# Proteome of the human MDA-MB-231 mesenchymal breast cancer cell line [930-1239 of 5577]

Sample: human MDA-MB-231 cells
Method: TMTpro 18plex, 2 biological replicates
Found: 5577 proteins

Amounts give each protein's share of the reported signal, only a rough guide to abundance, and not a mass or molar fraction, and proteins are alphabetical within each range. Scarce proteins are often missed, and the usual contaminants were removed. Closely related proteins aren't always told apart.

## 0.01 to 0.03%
AARSD1
ABCC1
ACAD9
ACADM
ACAT2
ACTR1A
ACTR3
ADGRE5
AGO2
ANKHD1
ANKRD17
AP3M1
APEX1
APMAP
APRT
ARAP1
ARFGAP3
ARFGEF3
ARHGDIB
ARMC6
ATP2B1
ATP5PO
ATXN10
BAG6
BAZ1A
BOP1
BPNT1
C1QBP
CACYBP
CAPG
CARM1
CAVIN1
CBFB
CD44
CDC16
CDC37
CDC42BPB
CIT
CLASP1
CLIP1
COG4
COLGALT1
COPS3
COPS4
CPSF6
CRYZ
CS
CSNK2A1
CTNNB1
CTPS1
CUL4A
CUL5
DCAF1
DCK
DDOST
DDX41
DDX42
DECR1
DHPS
DICER1
DLD
DNAAF5
DNTTIP2
DOCK7
DSTN
DTYMK
ECT2
EDF1
EHD4
EIF4A2
EIF4B
ELAVL1
ERBIN
ERI3
ERP29
ETFB
EXOC1
EXOC2
EXOC8
FAF1
FAHD2A
FAM3C
FAM50A
FBL
FHOD1
FIP1L1
FKBP8
FLOT2
GFM1
GLO1
GLUD1
GNE
GOLGA4
GOPC
GRSF1
GSS
GSTK1
GTF2F1
GTF2F2
GTF2H4
GTF3C1
GTPBP10
HARS1
HBS1L
HDGF
HELLS
HEXB
HM13
HNRNPA0
HNRNPH1
HSPA13
HTATSF1
IDH3B
IFI16
IGF2BP2
IK
ILK
INF2
INPPL1
INTS7
IPO11
KCTD12
KDM2A
KEAP1
KIF2C
KYAT3
LUC7L
LYAR
MAGOH
MAP1S
MAPRE1
MAT2B
ME2
MLEC
MLKL
MOGS
MPRIP
MRPL11
MRPS31
MRTO4
MTDH
MTOR
MYL6
NAPG
NBAS
NCAPH
NDUFA9
NEK7
NHLRC2
NIFK
NIPBL
NKRF
NLRP2
NMD3
NOL6
NSDHL
NUDT21
NUFIP2
NUP153
NUP188
NUP214
NUP88
OAS3
OAT
OTUB1
P4HA1
PACS1
PALM2AKAP2
PAPSS2
PARP4
PATL1
PCMT1
PDCD5
PDHA1
PDHB
PFDN5
PGM2
PITPNB
PKN2
PLIN3
PLOD2
PLRG1
POLD3
PPIF
PPP4R3A
PRP4K
PRPF19
PRPF31
PRPF40A
PSMA4
PSMB1
PSMB2
PSMB4
PSMC4
PSMD9
PSME2
PTCD3
PTK2
PTPN23
QKI
RAB10
RAB14
RAB21
RAD50
RALY
RBM14
RBM19
RBM27
RBM39
RBM6
RBPJ
RCC2
RECQL
RIGI
RIOX2
RNPEP
RPL26
RPL27
RPL30
RPL34
RPL36
RPS24
RPTOR
RRP15
RTN4
RTRAF
SAE1
SART1
SART3
SCRIB
SCYL2
SEC23B
SEC24D
SEC61A1
SEC63
SEPTIN7
SERPINB1
SERPINB9
SET
SLC16A3
SLC25A11
SLC25A13
SLC2A1
SLC4A1AP
SLFN5
SMARCA1
SMARCC1
SMS
SNRPA1
SNRPG
SNX3
SOAT1
SPAG9
SPART
SRPRB
STAT3
STMN1
STT3A
SUB1
SUCLA2
SUCLG1
SUCLG2
SUGP2
SUPT6H
SYNE1
TACC1
TBRG4
TFIP11
THADA
THOC1
TKFC
TMEM33
TMOD3
TMX1
TMX3
TOMM40
TRIP12
TRMT5
TTK
TUBB6
TUBGCP2
TUBGCP3
TXNDC12
TXNL1
UBE2I
UBE2M
UBE2N
UBE2S
UBE2T
UBE3C
UBR1
UFL1
UGDH
UNC13D
UPF2
UQCRC2
URB1
USP10
UTP6
VBP1
VPS29
VPS53
VRK1
WARS1
WDR43
XAB2
YTHDC2
ZC3H11A
ZMPSTE24
ZNF622